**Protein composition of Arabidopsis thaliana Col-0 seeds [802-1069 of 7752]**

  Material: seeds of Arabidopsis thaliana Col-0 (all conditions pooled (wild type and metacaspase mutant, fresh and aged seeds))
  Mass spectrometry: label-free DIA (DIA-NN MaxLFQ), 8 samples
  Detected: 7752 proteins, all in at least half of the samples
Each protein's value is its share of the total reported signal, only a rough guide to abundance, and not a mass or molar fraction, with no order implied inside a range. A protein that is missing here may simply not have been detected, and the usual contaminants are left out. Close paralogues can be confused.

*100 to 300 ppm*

| gene name | description |
| --- | --- |
| AATP1 | ADP,ATP carrier protein 1, chloroplastic |
| ACT2/ACT8 | Actin-2 |
| ADK2 | Adenylate kinase 3 |
| AGO1 | Protein argonaute 1 |
| AOP3 | 2-oxoglutarate-dependent dioxygenase AOP3 |
| APSE | Alpha-galactosidase |
| At1g27290 | Transmembrane protein |
| At1g42960 | Inner membrane localized protein |
| At1g47710 | Serpin-ZX |
| At1g71691 | GDSL esterase/lipase At1g71691 |
| At2g04690 | Pyridoxamine 5'-phosphate oxidase family protein |
| At2g21390 | Coatomer subunit alpha-2 |
| At2g21720 | ArgH (DUF639) |
| At3g05190 | Branched-chain-amino-acid aminotransferase-like protein 1 |
| At3g11710 | Lysine--tRNA ligase, cytoplasmic |
| At3g15180 | ARM repeat superfamily protein |
| At5g07330 | At5g07330 |
| At5g08530 | NADH dehydrogenase [ubiquinone] flavoprotein 1, mitochondrial |
| CCT1 | T-complex protein 1 subunit alpha |
| CCT3 | T-complex protein 1 subunit gamma |
| CYP20-1 | Peptidyl-prolyl cis-trans isomerase CYP20-1 |
| DIR20 | Dirigent protein 20 |
| EIF4A3 | Eukaryotic initiation factor 4A-III homolog |
| EMB2360 | Glutathione reductase, chloroplastic |
| F14P3.15 | Eukaryotic translation initiation factor 3 subunit M |
| FAHD1 | Oxaloacetate tautomerase FAHD1, mitochondrial |
| GAPA-2 | Glyceraldehyde-3-phosphate dehydrogenase |
| GET3B | ATPase GET3B |
| GLX2-2 | Hydroxyacylglutathione hydrolase cytoplasmic |
| GSTF3 | Glutathione S-transferase F3 |
| GSTU5 | Glutathione S-transferase U5 |
| HER2 | AT5g63620/MBK5_9 |
| HSP90-2 | Heat shock protein 90-2 |
| IPS1 | Inositol-3-phosphate synthase isozyme 1 |
| LKHA4 | Leucine aminopeptidase |
| MAB16.20 | Alpha/beta-Hydrolases superfamily protein |
| MAB16.4 | Transmembrane protein |
| MDAR1 | Monodehydroascorbate reductase 1, peroxisomal |
| MDAR5 | Monodehydroascorbate reductase, chloroplastic/mitochondrial |
| MXA21.17 | Bifunctional inhibitor/lipid-transfer protein/seed storage 2S albumin superfamily protein |
| NIT4 | Bifunctional nitrilase/nitrile hydratase NIT4 |
| NLP3 | Omega-amidase, chloroplastic |
| NUCL1 | Nucleolin 1 |
| OSCA3.1 | Hyperosmolality-gated Ca2+ permeable channel 3.1 |
| PAB8 | Polyadenylate-binding protein 8 |
| PAP4 | Probable plastid-lipid-associated protein 4, chloroplastic |
| PRF1 | Profilin-1 |
| RABC1 | Ras-related protein RABC1 |
| RH11 | DEAD-box ATP-dependent RNA helicase 11 |
| RPS25B | Small ribosomal subunit protein eS25y |
| RPS25E | Small ribosomal subunit protein eS25w |
| RPS4A | Small ribosomal subunit protein eS4z |
| RPS9C | Small ribosomal subunit protein uS4y |
| RTNLB2 | Reticulon-like protein B2 |
| SDH2-3 | Succinate dehydrogenase [ubiquinone] iron-sulfur subunit 3, mitochondrial |
| SKS6 | SKU5-similar 6 |
| SLP1 | SPFH/Band 7/PHB domain-containing membrane-associated protein family |
| SPS1 | Sucrose-phosphate synthase 1 |
| SSL12 | Protein STRICTOSIDINE SYNTHASE-LIKE 12 |
| TIF3B1 | Eukaryotic translation initiation factor 3 subunit B |
| WIN1 | Acetylornithine aminotransferase, chloroplastic/mitochondrial |

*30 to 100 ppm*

| gene name | description |
| --- | --- |
| ABCE2 | ABC transporter E family member 2 |
| ACA8 | Calcium-transporting ATPase 8, plasma membrane-type |
| ACLB-2 | ATP-citrate synthase beta chain protein 2 |
| ACP1 | Acyl carrier protein 1, chloroplastic |
| ACX3 | Acyl-coenzyme A oxidase 3, peroxisomal |
| ADF5 | Actin-depolymerizing factor 5 |
| ALATS | Alanine--tRNA ligase |
| ALDH10A8 | Aminoaldehyde dehydrogenase ALDH10A8, chloroplastic |
| AOG1 | Uncharacterized protein |
| APP1 | Aminopeptidase P1 |
| AQI | N-acyl-aliphatic-L-amino acid amidohydrolase |
| ARD3 | Acireductone dioxygenase 3 |
| ASN1 | Asparagine synthetase [glutamine-hydrolyzing] 1 |
| ASP1 | Aspartate aminotransferase, mitochondrial |
| At1g01800 | AT1G01800 protein |
| At1g07040 | 2-oxoadipate dioxygenase/decarboxylase, chloroplastic |
| At1g07750 | At1g07750/F24B9_13 |
| At1g12064 | Transmembrane protein |
| At1g16210 | Coiled-coil protein |
| At1g18270 | Ketose-bisphosphate aldolase class-II family protein |
| At1g19130 | RmlC-like jelly roll fold protein |
| At1g21000 | At1g21000/F9H16_1 |
| At1g27150 | T7N9.21 |
| At1g29040 | 50S ribosomal protein L34 |
| At1g49740 | F14J22.5 protein |
| At1g52600 | Signal peptidase complex catalytic subunit SEC11 |
| At1g54780 | UPF0603 protein At1g54780, chloroplastic |
| At1g55265 | At1g55265 |
| At1g67280 | Probable lactoylglutathione lyase, chloroplastic |
| At2g10940 | At2g10940/F15K19.1 |
| At2g31390 | Probable fructokinase-1 |
| At2g33210 | Chaperonin CPN60-like 1, mitochondrial |
| At2g33220 | NADH dehydrogenase [ubiquinone] 1 alpha subcomplex subunit 13-B |
| At2g36885 | Translation initiation factor |
| At2g37400 | At2g37400 |
| At2g47970 | NPL4-like protein 2 |
| At3g01520 | Universal stress protein A-like protein |
| At3g02770 | Putative 4-hydroxy-4-methyl-2-oxoglutarate aldolase 1 |
| At3g07680 | Transmembrane emp24 domain-containing protein p24beta2 |
| At3g13930 | Dihydrolipoyllysine-residue acetyltransferase component 2 of pyruvate dehydrogenase complex, mitochondrial |
| At3g17940 | Aldose 1-epimerase |
| At3g26770 | Alcohol dehydrogenase-like protein |
| At3g52300 | ATP synthase subunit d, mitochondrial |
| At3g55800 | Sedoheptulose-1,7-bisphosphatase, chloroplastic |
| At4g02580 | NADH dehydrogenase [ubiquinone] flavoprotein 2, mitochondrial |
| At4g12590 | ER membrane protein complex subunit 3 |
| At4g13360 | 3-hydroxyisobutyryl-CoA hydrolase-like protein 3, mitochondrial |
| At4g20830 | Berberine bridge enzyme-like 19 |
| At4g24830 | Argininosuccinate synthase, chloroplastic |
| At4g29120 | Probable 3-hydroxyisobutyrate dehydrogenase-like 1, mitochondrial |
| At4g30010 | AT4g30010/F6G3_40 |
| At4g33820 | Endo-1,4-beta-xylanase 5-like |
| At5g02560 | Probable histone H2A.4 |
| At5g07340 | Calnexin homolog 2 |
| At5g12950 | Proline-tRNA ligase (DUF1680) |
| At5g13560 | At5g13560 |
| At5g14450 | GDSL esterase/lipase At5g14450 |
| At5g25754 | Eukaryotic translation initiation factor 3 subunit L |
| At5g26710 | Glutamate--tRNA ligase, cytoplasmic |
| At5g34940 | Heparanase-like protein 3 |
| At5g39130 | Germin-like protein subfamily 1 member 16 |
| At5g44310 | Late embryogenesis abundant protein (LEA) family protein |
| At5g44360 | Berberine bridge enzyme-like 23 |
| At5g61510 | Probable quinone oxidoreductase |
| ATEH1 | soluble epoxide hydrolase |
| ATJ3 | Chaperone protein dnaJ 3 |
| BAG7 | BAG family molecular chaperone regulator 7 |
| CAD4 | Cinnamyl alcohol dehydrogenase 4 |
| CALS12 | Callose synthase 12 |
| CAND1 | Cullin-associated NEDD8-dissociated protein 1 |
| CAR7 | Protein C2-DOMAIN ABA-RELATED 7 |
| CAS | Exportin-2 |
| CAS1 | Cycloartenol synthase |
| CCT2 | T-complex protein 1 subunit beta |
| CCT5 | T-complex protein 1 subunit epsilon |
| CDC48D | Cell division control protein 48 homolog D |
| CENH3 | Histone H3-like centromeric protein CENH3 |
| CPX1 | Coproporphyrinogen-III oxidase 1, chloroplastic |
| CSD2 | Superoxide dismutase [Cu-Zn] 2, chloroplastic |
| CURT1A | Protein CURVATURE THYLAKOID 1A, chloroplastic |
| CYCLASE1 | Cyclase-like protein 1 |
| CYFBP | Fructose-1,6-bisphosphatase, cytosolic |
| CYP704A2 | At2g45510 |
| CYP84A1 | Cytochrome P450 84A1 |
| DAP | LL-diaminopimelate aminotransferase, chloroplastic |
| DDI1 | Protein DNA-DAMAGE INDUCIBLE 1 |
| DHDPS1 | 4-hydroxy-tetrahydrodipicolinate synthase 1, chloroplastic |
| dl3915c | AT4g15750/dl3915c |
| DL4250W | At4g16450 |
| DNAJ | At2g20560/T13C7.15 |
| E1 ALPHA | Pyruvate dehydrogenase E1 component subunit alpha-1, mitochondrial |
| EMB1027 | Arginine--tRNA ligase, chloroplastic/mitochondrial |
| EMB1467 | NADH dehydrogenase [ubiquinone] iron-sulfur protein 1, mitochondrial |
| EMB3003 | Dihydrolipoyllysine-residue acetyltransferase component 5 of pyruvate dehydrogenase complex, chloroplastic |
| EMB3147 | EMBRYO DEFECTIVE 3147 |
| ENODL2 | Early nodulin-like protein 2 |
| F27H5_130 | Palmitoyl-protein thioesterase 1 |
| FAD-OXR | Berberine bridge enzyme-like 22 |
| FTIP4 | FT-interacting protein 4 |
| FTSH5 | ATP-dependent zinc metalloprotease FTSH 5, chloroplastic |
| FTSH8 | ATP-dependent zinc metalloprotease FTSH 8, chloroplastic |
| GAMMACA2 | Gamma carbonic anhydrase 2, mitochondrial |
| GDH2 | Glutamate dehydrogenase 2 |
| GER2 | Putative GDP-L-fucose synthase 2 |
| GLYR1 | Glyoxylate/succinic semialdehyde reductase 1 |
| GRF6 | 14-3-3-like protein G-BOX factor 14 lambda |
| GRXS15 | Monothiol glutaredoxin-S15, mitochondrial |
| GSTF9 | Glutathione S-transferase F9 |
| HEMC | Porphobilinogen deaminase, chloroplastic |
| HEXO1 | Beta-hexosaminidase 1 |
| HGL1 | Heteroglycan glucosidase 1 |
| HINT1 | Adenylylsulfatase HINT1 |
| HMGS | Hydroxymethylglutaryl-CoA synthase |
| HOP2 | Hsp70-Hsp90 organizing protein 2 |
| HPR2 | Glyoxylate/hydroxypyruvate reductase A HPR2 |
| HSP17.4B | 17.4 kDa class III heat shock protein |
| HSP70-15 | Heat shock 70 kDa protein 15 |
| HSP70-2 | Heat shock 70 kDa protein 2 |
| HSP90-5 | Heat shock protein 90-5, chloroplastic |
| IBR3 | Probable acyl-CoA dehydrogenase IBR3 |
| IPMS1 | 2-isopropylmalate synthase 1, chloroplastic |
| KO | Ent-kaurene oxidase, chloroplastic |
| LACS8 | Long chain acyl-CoA synthetase 8 |
| LYM2 | LysM domain-containing GPI-anchored protein 2 |
| MBF1B | Multiprotein-bridging factor 1b |
| MEE23 | Monolignol oxidoreductase AtBBE-like 15 |
| MP3 | Probable steroid-binding protein 3 |
| MQL5.19 | Alpha/beta-Hydrolases superfamily protein |
| MSRB2 | Peptide methionine sulfoxide reductase B2, chloroplastic |
| MT-CYB | Cytochrome b |
| MTG13.11 | Low-density receptor-like protein |
| MWD9.26 | Alpha/beta-Hydrolases superfamily protein |
| ND4 | NADH-ubiquinone oxidoreductase chain 4 |
| NFYC9 | Nuclear transcription factor Y subunit C-9 |
| OBL1 | Triacylglycerol lipase OBL1 |
| OMA1 | Mitochondrial metalloendopeptidase OMA1 |
| OST48 | Dolichyl-diphosphooligosaccharide--protein glycosyltransferase 48 kDa subunit |
| PAB4 | Polyadenylate-binding protein 4 |
| PAO | Pheophorbide a oxygenase, chloroplastic |
| PAP9 | Probable plastid-lipid-associated protein 9, chloroplastic |
| PBE1 | Proteasome subunit beta type-5-A |
| PCNA | Proliferating cellular nuclear antigen 1 |
| PDIL2-3 | Protein disulfide-isomerase 2-3 |
| PDX11 | Pyridoxal 5'-phosphate synthase subunit PDX1.1 |
| petB | Cytochrome b6 |
| PEX11E | Peroxisomal membrane protein 11E |
| PHB2 | Prohibitin-2, mitochondrial |
| PIP2-7 | Aquaporin PIP2-7 |
| PKP1 | Plastidial pyruvate kinase 1, chloroplastic |
| PLDDELTA | Phospholipase D delta |
| PP2AA1 | Serine/threonine-protein phosphatase 2A 65 kDa regulatory subunit A alpha isoform |
| PP2AA3 | Serine/threonine-protein phosphatase 2A 65 kDa regulatory subunit A gamma isoform |
| PPD4 | PsbP domain-containing protein 4, chloroplastic |
| PREP1 | Presequence protease 1, chloroplastic/mitochondrial |
| psbD | Photosystem II D2 protein |
| PSBO2 | Oxygen-evolving enhancer protein 1-2, chloroplastic |
| PV42A | SNF1-related protein kinase regulatory subunit gamma-like PV42a |
| PYR4 | Dihydroorotase, mitochondrial |
| PYRE-F | Uridine 5'-monophosphate synthase |
| QCR7-1 | Cytochrome b-c1 complex subunit 7-1, mitochondrial |
| RABA1D | Ras-related protein RABA1d |
| RAD23D | Ubiquitin receptor RAD23d |
| RANBP1A | Ran-binding protein 1 homolog a |
| RCCR | Red chlorophyll catabolite reductase, chloroplastic |
| RD21A | Cysteine proteinase RD21A |
| RNS2 | Ribonuclease 2 |
| RPL17B | Large ribosomal subunit protein uL22y |
| RPL32B | Large ribosomal subunit protein eL32y |
| RPL35B | Large ribosomal subunit protein uL29y |
| RPL36A | Large ribosomal subunit protein eL36z |
| RPN5A | 26S proteasome non-ATPase regulatory subunit 12 homolog A |
| RPN9B | 26S proteasome non-ATPase regulatory subunit 13 homolog B |
| RPP1A | Large ribosomal subunit protein P1w |
| RPS19C | Small ribosomal subunit protein eS19x |
| RPS26A | Small ribosomal subunit protein eS26y |
| RZ1C | Glycine-rich RNA-binding protein RZ1C |
| SAR1B | Small COPII coat GTPase SAR1B |
| SBP1 | Selenium-binding protein 1 |
| SDH6 | Succinate dehydrogenase subunit 6, mitochondrial |
| SEC13A | Protein transport protein SEC13 homolog A |
| SEC23E | Protein transport protein SEC23 E |
| SEC23F | Protein transport protein SEC23 F |
| SKP1A | SKP1-like protein 1A |
| SNX1 | Sorting nexin 1 |
| SRT2 | NAD-dependent protein deacylase SRT2 |
| SSL10 | Protein STRICTOSIDINE SYNTHASE-LIKE 10 |
| SWIB4 | At3g03590 |
| T19K24.17 | Molybdenum cofactor sulfurase family protein |
| TAAC | Thylakoid ADP,ATP carrier protein, chloroplastic |
| TET4 | Tetraspanin-4 |
| THF1 | Protein THYLAKOID FORMATION 1, chloroplastic |
| TIC55 | Protein TIC 55, chloroplastic |
| TIF3E1 | Eukaryotic translation initiation factor 3 subunit E |
| TMN12 | Transmembrane 9 superfamily member 12 |
| TMN3 | Transmembrane 9 superfamily member 3 |
| TOM40-1 | Mitochondrial import receptor subunit TOM40-1 |
| TPT | Triose phosphate/phosphate translocator TPT, chloroplastic |
| UCRY | Cytochrome b-c1 complex subunit 10, mitochondrial |
| UGT74F2 | UDP-glycosyltransferase 74F2 |
| UP3 | Stress-response A/B barrel domain-containing protein UP3 |
| VHA-a3 | V-type proton ATPase subunit a3 |
| VHA-C | V-type proton ATPase subunit C |
| VHA-d2 | V-type proton ATPase subunit d2 |
| VIK | Serine/threonine-protein kinase VIK |
| VTC4 | Inositol-phosphate phosphatase |
| XPO1 | Protein EXPORTIN 1A |
| YKT61 | VAMP-like protein YKT61 |